# SAOUHSC_00671 (Probable autolysin SsaALP), Staphylococcus aureus

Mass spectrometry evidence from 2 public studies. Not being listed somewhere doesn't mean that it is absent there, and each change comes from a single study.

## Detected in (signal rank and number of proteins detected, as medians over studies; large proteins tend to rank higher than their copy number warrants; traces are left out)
cultured cells	no. 990 of 1800 (1 study)

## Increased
Staphylococcus aureus NCTC8325 cultures in Mueller-Hinton broth; stationary phase vs exponential phase: 2.8× (n=4)
culture supernatant of Staphylococcus aureus NCTC 8325 cells; sorafenib (1.5 µM) vs DMSO: 2.6× (n=4)